ubiquitinyl hydrolase 1 (usp9) in Danio rerio

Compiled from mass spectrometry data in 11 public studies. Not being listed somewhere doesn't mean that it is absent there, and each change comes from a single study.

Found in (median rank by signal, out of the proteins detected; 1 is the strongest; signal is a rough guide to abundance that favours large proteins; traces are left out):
gastrointestinal tract | rank 330 of 1700 (1 study)
sperm | rank 840 of 4700 (1 study)
larva | rank 1600 of 6000 (1 study)
atrium | rank 1600 of 5300 (1 study)
embryo | rank 1800 of 5700 (2 studies, 940 to 2600)
ventricle | rank 1700 of 5000 (1 study)
PAC2 cells | rank 1900 of 6400 (1 study)
larval trunk | rank 2200 of 5700 (1 study)
eye | rank 1700 of 2700 (1 study)
liver | rank 3100 of 5200 (1 study)

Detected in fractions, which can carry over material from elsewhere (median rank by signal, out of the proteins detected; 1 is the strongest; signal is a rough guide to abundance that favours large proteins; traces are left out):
lens, nucleus | rank 300 of 1500 (1 study)
lens, cortex | rank 320 of 1600 (1 study)